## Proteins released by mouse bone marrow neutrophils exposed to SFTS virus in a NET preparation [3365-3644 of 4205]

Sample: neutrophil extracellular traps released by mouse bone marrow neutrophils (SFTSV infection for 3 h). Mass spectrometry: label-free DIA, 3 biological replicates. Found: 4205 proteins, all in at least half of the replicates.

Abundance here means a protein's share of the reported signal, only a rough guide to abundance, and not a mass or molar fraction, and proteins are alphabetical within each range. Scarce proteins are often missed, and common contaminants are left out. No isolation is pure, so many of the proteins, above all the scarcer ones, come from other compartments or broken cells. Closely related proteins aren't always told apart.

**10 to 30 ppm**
Acaa1a (3-ketoacyl-CoA thiolase A, peroxisomal); Acot9 (Acyl-coenzyme A thioesterase 9, mitochondrial); Aldh1b1 (Aldehyde dehydrogenase X, mitochondrial); Aldh3a2 (Aldehyde dehydrogenase family 3 member A2); Ankzf1 (tRNA endonuclease ANKZF1); Arid1b (AT-rich interactive domain-containing protein 1B); Atg4b (Cysteine protease ATG4B); Atp5po (ATP synthase peripheral stalk subunit OSCP, mitochondrial); Atrn (Attractin); Bag3 (BAG family molecular chaperone regulator 3); Borcs6 (BLOC-1-related complex subunit 6); Bphl (Serine hydrolase BPHL); Brd2 (Bromodomain-containing protein 2); Brd8 (Bromodomain-containing protein 8); Casp9 (Caspase-9); Cd163 (Scavenger receptor cysteine-rich type 1 protein M130); Cdc23 (Cell division cycle protein 23 homolog); Cdh11 (Cadherin-11); Cdipt (CDP-diacylglycerol--inositol 3-phosphatidyltransferase); Cemip2 (Cell surface hyaluronidase); Chaf1b (Chromatin assembly factor 1 subunit B); Chdh (Choline dehydrogenase, mitochondrial); Chst12 (Carbohydrate sulfotransferase 12); Clec7a (C-type lectin domain family 7 member A); Cmip (C-Maf-inducing protein); Cog4 (Conserved oligomeric Golgi complex subunit 4); Commd4 (COMM domain-containing protein 4); Commd8 (COMM domain-containing protein 8); Creld2 (Protein disulfide isomerase Creld2).
Ctu2 (Cytoplasmic tRNA 2-thiolation protein 2); Cwc22 (Pre-mRNA-splicing factor CWC22 homolog); Cxxc1 (CXXC-type zinc finger protein 1); Cyb5b (Cytochrome b5 type B); Dcaf5 (DDB1- and CUL4-associated factor 5); Dcun1d5 (DCN1-like protein 5); Ddx18 (ATP-dependent RNA helicase DDX18); Ddx20 (Probable ATP-dependent RNA helicase DDX20); Decr1 (2,4-dienoyl-CoA reductase [(3E)-enoyl-CoA-producing], mitochondrial); Dennd1b (DENN domain-containing protein 1B); Dglucy (D-glutamate cyclase, mitochondrial); Dis3l2 (DIS3-like exonuclease 2); Dok1 (Docking protein 1); Eif2b2 (Translation initiation factor eIF2B subunit beta); Elp2 (Elongator complex protein 2); Epn1 (Epsin-1); Fam76b (Protein FAM76B); Fam91a1 (Protein FAM91A1); Fat1 (FAT atypical cadherin 1); Fgfr1op2 (FGFR1 oncogene partner 2 homolog); Flad1 (FAD synthase); Fmnl2 (Formin-like protein 2); Fv4 (Retrovirus-related Env polyprotein from Fv-4 locus); Ganc (Neutral alpha-glucosidase C); Gatd3 (Glutamine amidotransferase-like class 1 domain-containing protein 3, mitochondrial); Ggps1 (Geranylgeranyl pyrophosphate synthase); Ggt5 (Glutathione hydrolase 5 proenzyme); Gins4 (DNA replication complex GINS protein SLD5); Glmp (Glycosylated lysosomal membrane protein).
Golga7 (Golgin subfamily A member 7); Gp5 (Platelet glycoprotein V); Gpatch11 (G patch domain-containing protein 11); Gpsm3 (G-protein-signaling modulator 3); Gstt2 (Glutathione S-transferase theta-2); Gtf2a2 (Transcription initiation factor IIA subunit 2); Gvin1 (Interferon-induced very large GTPase 1); Hdac6 (Protein deacetylase HDAC6); Heatr5b (HEAT repeat-containing protein 5B); Hemgn (Hemogen); Hip1 (Huntingtin-interacting protein 1); Idh3b (Isocitrate dehydrogenase); Ikbke (Inhibitor of nuclear factor kappa-B kinase subunit epsilon); Irf5 (Interferon regulatory factor 5); Isy1 (Pre-mRNA-splicing factor ISY1 homolog); Itga4 (Integrin alpha-4); Jpt2 (Jupiter microtubule associated homolog 2); Keap1 (Kelch-like ECH-associated protein 1); Khdc4 (KH homology domain-containing protein 4); Khnyn (Protein KHNYN); Kif1c/Kif1a/Kif1b (Kinesin-like protein KIF1C); Kifc5b (Kinesin-like protein); Lage3 (EKC/KEOPS complex subunit Lage3); Lamtor3 (Ragulator complex protein LAMTOR3); Lztfl1 (Leucine zipper transcription factor-like protein 1); Mad2l1bp (MAD2L1-binding protein); Magt1 (Dolichyl-diphosphooligosaccharide--protein glycosyltransferase subunit MAGT1); Map3k2/Map3k3 (Mitogen-activated protein kinase kinase kinase 2); Map3k5 (Mitogen-activated protein kinase kinase kinase 5).
Map4k1 (Mitogen-activated protein kinase kinase kinase kinase 1); Med30 (Mediator of RNA polymerase II transcription subunit 30); Mgll (Monoglyceride lipase); Mindy2 (Ubiquitin carboxyl-terminal hydrolase MINDY-2); Mkrn1 (E3 ubiquitin-protein ligase makorin-1); Mon2 (Protein MON2 homolog); Mpdu1 (Mannose-P-dolichol utilization defect 1 protein); Mthfd1l (Monofunctional C1-tetrahydrofolate synthase, mitochondrial); Mtmr12 (Myotubularin-related protein 12); Mycbp2 (E3 ubiquitin-protein ligase MYCBP2); Nabp2 (SOSS complex subunit B1); Ncdn (Neurochondrin); Ncor1 (Nuclear receptor corepressor 1); Ndufs1 (NADH-ubiquinone oxidoreductase 75 kDa subunit, mitochondrial); Nelfe (Negative elongation factor E); Nfkbiz (NF-kappa-B inhibitor zeta); Nhlrc3 (NHL repeat-containing protein 3); Nipbl (Nipped-B-like protein); Nipsnap2 (Protein NipSnap homolog 2); Notch1 (Neurogenic locus notch homolog protein 1); Nsd3 (Histone-lysine N-methyltransferase NSD3); Nup50 (Nuclear pore complex protein Nup50); Nup54 (Nuclear pore complex protein Nup54); Nup62 (Nuclear pore glycoprotein p62); Oard1 (ADP-ribose glycohydrolase OARD1); Pafah2 (Platelet-activating factor acetylhydrolase 2, cytoplasmic); Parp10 (Protein mono-ADP-ribosyltransferase PARP10); Pcsk5 (Proprotein convertase subtilisin/kexin type 5); Phactr2 (Phosphatase and actin regulator).
Phb1 (Prohibitin 1); Pih1d1 (PIH1 domain-containing protein 1); Pkn2 (Serine/threonine-protein kinase N2); Plxdc2 (Plexin domain-containing protein 2); Polr2d (DNA-directed RNA polymerase II subunit RPB4); Ppa2 (Inorganic pyrophosphatase 2, mitochondrial); Ppil2 (RING-type E3 ubiquitin-protein ligase PPIL2); Ppp1r8 (Nuclear inhibitor of protein phosphatase 1); Prkdc (DNA-dependent protein kinase catalytic subunit); Q3TQI7 (Splicing factor C9orf78 homolog); Rab3gap1 (Rab3 GTPase-activating protein catalytic subunit); Rb1 (Retinoblastoma-associated protein); Rbm27 (RNA-binding protein 27); Rchy1 (RING finger and CHY zinc finger domain-containing protein 1); Rell1 (RELT-like protein 1); Riox2 (Ribosomal oxygenase 2); Rnf14 (E3 ubiquitin-protein ligase RNF14); Rprd1a (Regulation of nuclear pre-mRNA domain-containing protein 1A); Rsrc2 (Arginine/serine-rich coiled-coil protein 2); Rtf2 (Replication termination factor 2); Rwdd4 (RWD domain-containing protein 4); Sar1b (Small COPII coat GTPase SAR1B); Sec11a (Signal peptidase complex catalytic subunit SEC11A); Seh1l (Nucleoporin SEH1); Senp7 (Sentrin-specific protease 7); Sfswap (Splicing factor, suppressor of white-apricot homolog); Sgk3 (Serine/threonine-protein kinase Sgk3); Siae (Sialate O-acetylesterase); Sirt1 (NAD-dependent protein deacetylase sirtuin-1).
Slain2 (SLAIN motif-containing protein 2); Slfn9 (Schlafen family member 9); Sltm (SAFB-like transcription modulator); Smarca2 (SWI/SNF-related matrix-associated actin-dependent regulator of chromatin subfamily A member 2); Smarcd1 (SWI/SNF-related matrix-associated actin-dependent regulator of chromatin subfamily D member 1); Smg8 (Nonsense-mediated mRNA decay factor SMG8); Sort1 (Sortilin); Sp140 (Sp140 nuclear body protein); Spast (Spastin); Srbd1 (S1 RNA-binding domain-containing protein 1); Ssh2 (Protein phosphatase Slingshot homolog 2); Stfa3 (Stefin-3); Stt3a (Dolichyl-diphosphooligosaccharide--protein glycosyltransferase subunit STT3A); Stx5 (Syntaxin-5); Tacc1 (Transforming acidic coiled-coil-containing protein 1); Taf2 (Transcription initiation factor TFIID subunit 2); Tbc1d5 (TBC1 domain family member 5); Tbc1d8b (TBC1 domain family member 8B); Tenm3 (Teneurin-3); Thap11 (THAP domain-containing protein 11); Tia1 (Cytotoxic granule associated RNA binding protein TIA1); Timp3 (Metalloproteinase inhibitor 3); Tle4 (Transducin-like enhancer protein 4); Tlr2 (Toll-like receptor 2); Tmed2 (Transmembrane emp24 domain-containing protein 2); Tmed5 (Transmembrane emp24 domain-containing protein 5); Tmx1 (Thioredoxin-related transmembrane protein 1); Tnfrsf1a (Tumor necrosis factor receptor superfamily member 1A); Tnfsf13b (Tumor necrosis factor ligand superfamily member 13B).
Trap1 (Heat shock protein 75 kDa, mitochondrial); Trappc5 (Trafficking protein particle complex subunit 5); Trappc9 (Trafficking protein particle complex subunit 9); Trim12a (Tripartite motif-containing protein 12A); Trim21 (E3 ubiquitin-protein ligase TRIM21); Tsc2 (Tuberin); Tspan14 (Tetraspanin-14); Tubb2b (Tubulin beta-2B chain); Tubgcp2 (Gamma-tubulin complex component 2); Txndc9 (Thioredoxin domain-containing protein 9); Txnip (Thioredoxin-interacting protein); Txnl4b (Thioredoxin-like protein 4B); Ube2g1 (Ubiquitin-conjugating enzyme E2 G1); Ubxn6 (UBX domain-containing protein 6); Utrn (Utrophin); Uvrag (UV radiation resistance-associated protein); Vcam1 (Vascular cell adhesion protein 1); Vps33b (Vacuolar protein sorting-associated protein 33B); Vps41 (Vacuolar protein sorting-associated protein 41 homolog); Vps52 (Vacuolar protein sorting-associated protein 52 homolog); Vti1a (Vesicle transport through interaction with t-SNAREs homolog 1A); Wapl (Wings apart-like protein homolog); Wdhd1 (WD repeat and HMG-box DNA-binding protein 1); Wdr33 (pre-mRNA 3' end processing protein WDR33); Wdr43 (WD repeat-containing protein 43); Wdr70 (WD repeat-containing protein 70); Wwp2 (NEDD4-like E3 ubiquitin-protein ligase WWP2); Xiap (E3 ubiquitin-protein ligase XIAP); Xrcc1 (DNA repair protein XRCC1).
Xylt1 (Xylosyltransferase 1); Ylpm1 (YLP motif-containing protein 1); Ypel5 (Protein yippee-like 5); Zc3h11a (Zinc finger CCCH domain-containing protein 11A); Zc3h13 (Zinc finger CCCH domain-containing protein 13); Zc3h14 (Zinc finger CCCH domain-containing protein 14); Zc3h18 (Zinc finger CCCH domain-containing protein 18); Zfand6 (AN1-type zinc finger protein 6); Zfp62 (Zinc finger protein 62); Znf143 (Zinc finger protein 143); Znf830 (Zinc finger protein 830); Znfx1 (NFX1-type zinc finger-containing protein 1).

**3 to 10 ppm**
Abcf3 (ATP-binding cassette sub-family F member 3); Acox3 (Peroxisomal acyl-coenzyme A oxidase 3); Akr1e2 (1,5-anhydro-D-fructose reductase); Ap1g2 (AP-1 complex subunit gamma-like 2); Armh3 (Armadillo-like helical domain-containing protein 3); Atad2b (ATPase family, AAA domain containing 2B); Atp8a1 (Phospholipid-transporting ATPase IA); Bcas3 (BCAS3 microtubule associated cell migration factor); Bnip2 (BCL2/adenovirus E1B 19 kDa protein-interacting protein 2); Brat1 (Integrator complex assembly factor BRAT1).
Bsdc1 (BSD domain-containing protein 1); Bud23 (18S rRNA (guanine-N(7))-methyltransferase); Cip2a (Protein CIP2A); Ckm (Creatine kinase M-type); Cog1 (Conserved oligomeric Golgi complex subunit 1); Col2a1 (Collagen alpha-1(II) chain); Csnk1e (Casein kinase I isoform epsilon); Dennd3 (DENN domain-containing protein 3); Dffa (DNA fragmentation factor subunit alpha); Dxo (Decapping and exoribonuclease protein).
Egln1 (Egl nine homolog 1); Fbxo3 (F-box only protein 3); Fip1l1 (Pre-mRNA 3'-end-processing factor FIP1); Gba2 (Non-lysosomal glucosylceramidase); Gbp7 (Guanylate-binding protein 7); Gcc1 (GRIP and coiled-coil domain-containing protein 1); Glipr1 (Glioma pathogenesis-related protein 1); Ints1 (Integrator complex subunit 1); Ints2 (Integrator complex subunit 2); Kif15 (Kinesin-like protein KIF15).
Klhl36 (Kelch-like protein 36); Ksr1 (Kinase suppressor of Ras 1); Kti12 (Protein KTI12 homolog); Kyat1 (Kynurenine--oxoglutarate transaminase 1); Lpcat1 (Lysophosphatidylcholine acyltransferase 1); Lrrc20 (Leucine-rich repeat-containing protein 20); Mknk1 (MAP kinase-interacting serine/threonine-protein kinase 1); Mmrn1 (Multimerin-1); Mtmr14 (Phosphatidylinositol-3,5-bisphosphate 3-phosphatase MTMR14); Mvb12b (Multivesicular body subunit 12B).
N4bp1 (NEDD4-binding protein 1); Naa30 (N-alpha-acetyltransferase 30); Nolc1 (Nucleolar and coiled-body phosphoprotein 1); Nufip2 (FMR1-interacting protein NUFIP2); Pgm2l1 (Glucose 1,6-bisphosphate synthase); Pik3r6 (Phosphoinositide 3-kinase regulatory subunit 6); Polr2m (Polymerase (RNA) II (DNA directed) polypeptide M); Ptk2 (Focal adhesion kinase 1); Q9D7E4 (UPF0449 protein C19orf25 homolog); Ranbp2 (E3 SUMO-protein ligase RanBP2).
Reck (Reversion-inducing cysteine-rich protein with Kazal motifs); Rfc3 (Replication factor C subunit 3); Sepsecs (O-phosphoseryl-tRNA(Sec) selenium transferase); Stx2 (Syntaxin-2); Tbxas1 (Thromboxane-A synthase); Trappc1 (Trafficking protein particle complex subunit 1); Trmt2a (tRNA (uracil-5-)-methyltransferase homolog A); Tyw5 (tRNA wybutosine-synthesizing protein 5); Ube2v2 (Ubiquitin-conjugating enzyme E2 variant 2); Ubp1 (Upstream-binding protein 1).
Wbp4 (WW domain-binding protein 4); Wdtc1 (WD and tetratricopeptide repeats protein 1); Zbtb7a (Zinc finger and BTB domain-containing protein 7A); Znf207 (BUB3-interacting and GLEBS motif-containing protein ZNF207); Zwilch (Protein zwilch homolog).